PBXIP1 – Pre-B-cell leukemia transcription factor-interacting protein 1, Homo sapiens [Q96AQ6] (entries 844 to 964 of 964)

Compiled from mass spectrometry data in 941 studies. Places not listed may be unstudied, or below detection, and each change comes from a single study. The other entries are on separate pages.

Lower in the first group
- NCGC-6782 (1 µM, 24 h) vs DMSO — human HT-1080 cells — 2.2-fold (n=4)
- Zika virus infection vs mock, in empty-vector control cells — human Huh7.5 hepatoma cells transduced with lentivirus — 2.8-fold (n=4)
- dengue virus 2 infection vs mock, in empty-vector control cells — human Huh7.5 hepatoma cells transduced with lentivirus — 2.1-fold (n=5)
- day 14 of neuronal induction vs undifferentiated iPSCs — human iPSC-derived cells carrying doxycycline-inducible NGN2, cultured feeder-free — 1.5-fold (n=3)
- iPSC 201B7 vs parental dermal fibroblasts — human induced pluripotent stem cells 201B7 vs human dermal fibroblasts HDF1388 in culture — 2.2-fold (n=3)
- aneurysm tissue without thrombus vs control aorta — infrarenal abdominal aorta tissue from human adults — 2.9-fold (n=5)
- day 10 of neuronal differentiation vs undifferentiated iPSCs — human KOLF2.1J iPSCs differentiated into neurons in culture — 1.8-fold (n=5)
- day 14 of neuronal differentiation vs undifferentiated iPSCs — human KOLF2.1J iPSCs differentiated into neurons in culture — 2.5-fold (n=5)
- day 21 of neuronal differentiation vs undifferentiated iPSCs — human KOLF2.1J iPSCs differentiated into neurons in culture — 2.5-fold (n=5)
- day 28 of neuronal differentiation vs undifferentiated iPSCs — human KOLF2.1J iPSCs differentiated into neurons in culture — 3.2-fold (n=5)
- basal-out suspension culture vs Matrigel culture, both in differentiation medium for 6 days — human jejunal enteroids derived from adult stem cells — 2.5-fold (n=4)
- chronic BRAF-inhibitor resistant vs parental, both DMSO-treated — human K029A melanoma cells — 2.1-fold (n=3)
- pitavastatin plus GGPP vs pitavastatin alone, in BRAF-inhibitor resistant cells — human K029A melanoma cells — 2.4-fold (n=3)
- imatinib-resistant ImR vs parental K562, both drug-free — human K562 chronic myeloid leukemia cells and their imatinib-resistant derivative ImR — 1.5-fold (n=4)
- PUM2 siRNA vs non-targeting siRNA — human KGN granulosa tumor cells — 1.8-fold (n=3)
- squamous cell carcinoma vs adenocarcinoma — early-stage non-small cell lung cancer tumours — 1.4-fold (n=32)
- large cell neuroendocrine carcinoma vs adenocarcinoma — early-stage non-small cell lung cancer tumours — 1.6-fold (n=10)
- squamous cell carcinoma vs adenocarcinoma — primary non-small cell lung tumours from patients — 1.6-fold (n=24)
- stimulation (anti-CD3/CD28, IL-12, IL-18, 18 h) vs IL-2 only — IL-2 expanded human MAIT cells isolated from blood and cultured — 2.3-fold (n=4)
- long-term estrogen-deprived (LTED) vs parental, both serum-starved and unstimulated — human MCF7 breast cancer cells — 1.6-fold (n=3)
- tamoxifen-resistant (TAMR) vs parental, both serum-starved and unstimulated — human MCF7 breast cancer cells — 1.6-fold (n=3)
- IFNγ (250 U/ml, 48 h) vs untreated — human MD55A3 melanoma cells — 5-fold (n=2)
- Melbourne Medium vs conventional DMEM, both in 2D culture — human MDA-MB-231 breast cancer cells — 2.1-fold (n=4)
- CX-5461 (18 h) vs untreated — human MDA-MB-231 breast cancer cells — 1.5-fold (n=5)
- CAF-induced MDSC vs immature dendritic cells — monocyte-derived myeloid cells from healthy human blood donors — 2-fold (n=3)
- radioresistant OE33R vs parental radiosensitive OE33P — human OE33 oesophageal adenocarcinoma cells — 1.8-fold (n=4)
- 48 h after enzymatic dissociation vs undissociated monolayer — human induced pluripotent stem cell-derived retinal pigment epithelium monolayers — 1.4-fold (n=3)
- enlarged cells vs contact-inhibited cells, both in palbociclib for 6 days — human RPE1 cells arrested in G1 with palbociclib — 2.4-fold (n=3)
- rosiglitazone vs DMSO (8 days) — in vitro differentiated human SGBS adipocytes — 1.5-fold (n=3)
- Japanese encephalitis virus infection vs mock — human SK-N-SH neuroblastoma cells — 2.1-fold (n=3)
- West Nile virus infection vs mock — human SK-N-SH neuroblastoma cells — 2.7-fold (n=3)
- 500 nM decitabine vs untreated — human SKOV3-IP1 ovarian cancer cells — 2.2-fold (n=3)
- 8 days vs 0 min of differentiation — human pluripotent stem cells differentiating into cerebral organoids — 1.4-fold (n=4)
- MZ1-resistant vs parental — human SUM159 breast cancer cells — 1.7-fold (n=4)
- chronic vs acute stimulation at day 6 — in vitro stimulated primary human T cells — 2.9-fold (n=3)
- Semliki Forest virus infection vs mock — human THP-1 cells — 2-fold (n=4)
- M2-like polarization (IL-4 + IL-13) vs M0 macrophages — PMA-differentiated human THP-1 macrophages — 1.5-fold (n=3)
- 10 µM ALGERNON (72 h) vs untreated — human U251 glioblastoma cells — 2.2-fold (n=3)
- temozolomide for 21 days vs untreated — human U251 glioblastoma cells under continuous temozolomide treatment — 1.9-fold (n=5)
- 32 °C vs 37 °C in non-silencing control cells — human U-2 OS osteosarcoma cells — 2.8-fold (n=4)
- 32 °C vs 37 °C in CPSF6 knockdown cells — human U-2 OS osteosarcoma cells — 3-fold (n=4)
- H2O2 (60 min) vs untreated — chromatin fraction of human U2OS cells — 1.5-fold (n=4)
- etoposide-resistant WERI-ETOR vs parental WERI-RB1 — human WERI-RB1 retinoblastoma cells — 1.7-fold (n=5)
- RAD23B siRNA vs non-targeting control siRNA, in etoposide-induced senescent cells — human WI-38 fibroblasts made senescent by etoposide treatment — 1.4-fold (n=4)

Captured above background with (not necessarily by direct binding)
- FLAG-SPSB1 pull-down vs empty vector pull-down — anti-FLAG pull-downs from human 293FT cells — 6.3-fold (n=4)
- NCAP-GFP-His pull-down vs GFP-His alone, both untreated — anti-His pull-downs from human A549 lung carcinoma cells transfected with GFP-His-tagged constructs — 15-fold (n=3)
- 3xFLAG-AMBRA1 pull-down vs 3xFLAG alone, both with pevonedistat — anti-FLAG pull-downs from human BT-12 atypical teratoid rhabdoid tumor cells — 2.2-fold (n=5)
- 3xFLAG-AMBRA1 pull-down vs 3xFLAG alone — anti-FLAG pull-downs from human CHLA-266 atypical teratoid rhabdoid tumor cells — 2.5-fold (n=5)
- TCL1A antibody pull-down vs IgG isotype control — immunoprecipitates from human chronic lymphocytic leukemia cells vs immunoprecipitates from human B-cell lysates — quantified only in CLL TCL1A IP (n=3)
- LNA phosphorothioate SSO pull-down vs beads alone — streptavidin bead pull-downs from lysates of differentiated human KM571 muscle cells — 8.4-fold (n=3)
- tcDNA phosphorothioate SSO pull-down vs beads alone — streptavidin bead pull-downs from lysates of differentiated human KM571 muscle cells — 5-fold (n=3)
- tcDNA TSB-C1 pull-down vs beads alone — streptavidin bead pull-downs from lysates of differentiated human KM571 muscle cells — 5.5-fold (n=3)
- tcDNA TSB-T3 pull-down vs beads alone — streptavidin bead pull-downs from lysates of differentiated human KM571 muscle cells — 5.3-fold (n=3)
- IFNAR1-TurboID vs Lyn11-GFP-TurboID, both with IFN-α2 for 20 min — streptavidin pull-downs of biotinylated proteins from human MRC-5/hTERT lung fibroblasts expressing TurboID fusions — quantified only in IFNAR1 20 min (n=3)
- Flag-VHL pull-down vs control pull-down — anti-FLAG pull-downs from human RCC4 cells — 4-fold (n=3)
- HILPDA-TurboID pull-down vs NES-TurboID pull-down — streptavidin pull-downs from human RCC4 clear cell renal carcinoma cells expressing TurboID fusions — quantified only in HILPDA bait (n=2)
- poly(I:C) vs poly(C) — nucleic acid affinity pull-downs from lysates of human THP-1 cells — 2.8-fold (n=4)
- YFP-PML pull-down vs wild-type control pull-down, both untreated — anti-GFP nanobody pull-downs from nuclear extracts of human U2OS cells — 2.6-fold (n=4)
- APEX2-ULK1-K46I vs APEX2 alone, both tethered to mitochondria — APEX2 proximity-labelling streptavidin pull-downs from human U2OS Flp-In T-REx cells expressing mitochondria-anchored FRB-FIS1 — 3.3-fold (n=3)

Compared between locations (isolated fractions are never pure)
- embryonal carcinoma cells vs foreskin fibroblasts — Homo sapiens — 2.7-fold lower (n=3)
- primary adipocytes vs stromal vascular fraction — Homo sapiens — 1.8-fold higher (n=7)
- blood outgrowth endothelial cells vs umbilical vein endothelial cells, both untreated — Homo sapiens — 2.8-fold higher (n=3)
- density fraction 4 (endo-lysosomal-enriched EVs) vs fraction 1 (plasma membrane-enriched EVs) — extracellular vesicles isolated by density gradient from postmortem brain tissue of individuals with Alzheimer's disease — 2.2-fold higher (n=8)
- density fraction 7 (mitochondria-enriched EVs) vs fraction 4 (endo-lysosomal-enriched EVs) — extracellular vesicles isolated by density gradient from postmortem brain tissue of individuals with Alzheimer's disease — 2.6-fold higher (n=8)
- density fraction 8 vs fraction 1 — extracellular vesicles isolated by density gradient from postmortem brain tissue of individuals with Alzheimer's disease — 3.8-fold higher (n=5)
- immune-enriched vs tumor-enriched cellular neighborhood — archival FFPE triple-negative breast cancer tissue, laser-microdissected cellular neighborhoods — 3-fold lower (n=4)
- membrane/organelle fraction vs cytosol, resting cells — Homo sapiens CD4+ T cells — 3.5-fold higher (n=3)
- cultured fibroblasts vs cultured keratinocytes — Homo sapiens — 3-fold higher (n=5)
- embryonic stem cells vs foreskin fibroblasts — Homo sapiens — quantified only in Fibroblasts (n=3)
- epithelium overlying fibroblastic foci vs IPF alveoli — laser-capture microdissected formalin-fixed lung tissue from humans — 2.6-fold higher (n=11)
- fibroblasts vs iPSCs — Homo sapiens — 1.9-fold higher (n=3)
- foreskin fibroblasts vs HS980 embryonic stem cells — Homo sapiens — 1.4-fold higher (n=3)
- nuclear vs cytoplasmic fraction, mock-infected — Homo sapiens foreskin fibroblasts — 1.5-fold lower (n=3)
- tumor cell regions vs cancer-associated fibroblast regions — Homo sapiens — 2.5-fold higher (n=3)
- plasma membrane vs crude membrane in hCMEC/D3 cells — Homo sapiens hCMEC/D3 cells — 1.7-fold lower (n=3)
- immortalized HCMEC/D3 cells vs primary HBMVEC — Homo sapiens — 1.5-fold lower (n=3)
- microsomes vs cell lysate — human HEK293T cells expressing cleavable epitope-tagged REEP5 — 2.7-fold higher (n=3)
- microsomes vs cell lysate — human HEK293T cells expressing cleavable epitope-tagged SEC61b — 2.8-fold higher (n=3)
- HT-29 cells vs iPSCs — Homo sapiens — 1.7-fold lower (n=3)
- KURAMOCHI vs OVSAHO cells — Homo sapiens — 3.8-fold higher (n=6)
- KURAMOCHI vs NIHOVCAR3 cells — Homo sapiens — 2.9-fold higher (n=6)
- KURAMOCHI vs CAOV3 cells — Homo sapiens — 1.5-fold higher (n=6)
- CD44-negative GLAST-negative oligodendrocyte-like cells vs CD44-positive GLAST-positive astrocyte-like cells — sorted cells of the IDH1-mutant astrocytoma-derived line LGG275 after growth factor withdrawal — 1.9-fold lower (n=3)
- MoVes vs small EVs — extracellular vesicles from human MDA-MB-231 breast cancer cells — 10-fold higher (n=3)
- islets vs exocrine tissue, non-pregnant — Homo sapiens — 1.8-fold higher (n=6)
- PC3 vs 22RV1 cells, both vehicle controls in full medium — Homo sapiens — 3-fold higher (n=2)
- large EVs vs small EVs, both from non-demented controls — Homo sapiens prefrontal cortex — 2.3-fold lower (n=3, technical repeats)
- RKO cells vs iPSCs — Homo sapiens — 4.9-fold lower (n=3)
- extruded nanovesicles vs whole cell lysate — Homo sapiens trophectoderm stem cells — 2.4-fold higher (n=5)
- whole adipose tissue vs stromal vascular fraction — Homo sapiens — 1.7-fold higher (n=7)

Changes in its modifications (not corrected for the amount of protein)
- S146 phosphorylation (Q96AQ6): copanlisib (24 h) vs vehicle control (24 h) — human pancreatic ductal adenocarcinoma cells — 1.9-fold higher (n=3)
- S146 phosphorylation (Q96AQ6): copanlisib plus subasumstat (24 h) vs vehicle control (24 h) — human pancreatic ductal adenocarcinoma cells — 2.1-fold higher (n=3)
- S147 phosphorylation (Q96AQ6): copanlisib (24 h) vs vehicle control (24 h) — human pancreatic ductal adenocarcinoma cells — 1.9-fold higher (n=3)
- S147 phosphorylation (Q96AQ6): copanlisib plus subasumstat (24 h) vs vehicle control (24 h) — human pancreatic ductal adenocarcinoma cells — 2.1-fold higher (n=3)
- S148 phosphorylation (Q96AQ6): copanlisib (24 h) vs vehicle control (24 h) — human pancreatic ductal adenocarcinoma cells — 1.9-fold higher (n=3)
- S148 phosphorylation (Q96AQ6): copanlisib plus subasumstat (24 h) vs vehicle control (24 h) — human pancreatic ductal adenocarcinoma cells — 2.1-fold higher (n=3)
- S43 phosphorylation (Q96AQ6): hypoxia and glucose deprivation vs normoxia and glucose-replete — human 5637 bladder cancer cells — 3.6-fold lower (n=3)
- S43 phosphorylation (Q96AQ6): 10% serum (10 min) vs untreated — human cardiac myocytes (HCM) in culture — 2-fold higher (n=4)
- S43 phosphorylation (Q96AQ6): MRTX1257 (72 h) vs DMSO — human NCI-H358 lung cancer cells — 2.1-fold higher (n=4)
- S43 phosphorylation (Q96AQ6): MRTX1257 (24 h) vs DMSO — human MIA PaCa-2 pancreatic cancer cells — 1.6-fold lower (n=4)
- S43 phosphorylation (Q96AQ6): z-VAD-FMK added to carfilzomib vs carfilzomib alone — human MM.1S multiple myeloma cells — 1.9-fold higher (n=3)
- S43 phosphorylation (Q96AQ6): USP7 inhibitor (2 h) vs untreated — human retinal pigment epithelial cells — 1.3-fold higher (n=3)
- S43 phosphorylation (Q96AQ6): USP7 inhibitor (4 h) vs untreated — human retinal pigment epithelial cells — 1.4-fold higher (n=2)
- S43 phosphorylation (Q96AQ6): DYRK1B-SFB overexpression (doxycycline, 36 h) vs DYRK1B control line — human RPE1 epithelial cells — 1.4-fold lower (n=2)
- S43 phosphorylation (Q96AQ6): kinase-dead DYRK1A(K188R)-SFB vs wild-type DYRK1A-SFB overexpression — human RPE-1 retinal pigment epithelial cells — 1.4-fold higher (n=4)
- S43 phosphorylation (Q96AQ6): SCF (8 min) vs untreated — human skin-derived mast cells cultured from skin — 5.4-fold higher (n=3)
- S43 phosphorylation (Q96AQ6): SCF (30 min) vs untreated — human skin-derived mast cells cultured from skin — 11-fold higher (n=3)
- S43 phosphorylation (Q96AQ6): SCF (8 min) vs untreated — human skin-derived mast cells cultured from foreskin tissue — 6-fold higher (n=3)
- S43 phosphorylation (Q96AQ6): SCF (30 min) vs untreated — human skin-derived mast cells cultured from foreskin tissue — 11-fold higher (n=3)
- S43 phosphorylation (Q96AQ6): 4 days vs 0 min of differentiation — human pluripotent stem cells differentiating into cerebral organoids — 1.4-fold lower (n=4)
- S43 phosphorylation (Q96AQ6): 8 days vs 0 min of differentiation — human pluripotent stem cells differentiating into cerebral organoids — 1.7-fold lower (n=4)
- S43 phosphorylation (Q96AQ6): hypoxia and glucose deprivation vs normoxia and glucose-replete — human T24 bladder cancer cells — 3.2-fold lower (n=3)
- S45 phosphorylation (Q96AQ6): 2 µM rosiglitazone vs solvent control — differentiated human SGBS adipocytes at day 12 — 1.9-fold higher (n=4)
- S45 phosphorylation (Q96AQ6): differentiated adipocytes (solvent) vs preadipocytes — differentiated human SGBS adipocytes at day 12 vs human SGBS preadipocytes — 5.2-fold lower (n=4)
- S469 phosphorylation (Q96AQ6): vvDD-IL2 vaccinia virus infection vs mock — human PANC-1 pancreatic carcinoma cells — 1.6-fold higher (n=4)
- S469 phosphorylation (Q96AQ6): copanlisib plus subasumstat (24 h) vs vehicle control (24 h) — human pancreatic ductal adenocarcinoma cells — 2.1-fold higher (n=3)
- S469 phosphorylation (Q96AQ6): 10 µM L41 (72 h) vs untreated — human U251 glioblastoma cells — 4.7-fold lower (n=4)
- S469 phosphorylation (Q96AQ6): 10 µM ALGERNON (72 h) vs untreated — human U251 glioblastoma cells — 3-fold lower (n=4)
- S551 phosphorylation (Q96AQ6): 10 µM L41 (72 h) vs untreated — human U251 glioblastoma cells — 4.3-fold lower (n=4)
- T152 phosphorylation (Q96AQ6): copanlisib (24 h) vs vehicle control (24 h) — human pancreatic ductal adenocarcinoma cells — 1.9-fold higher (n=3)
- T152 phosphorylation (Q96AQ6): copanlisib plus subasumstat (24 h) vs vehicle control (24 h) — human pancreatic ductal adenocarcinoma cells — 2.3-fold higher (n=3)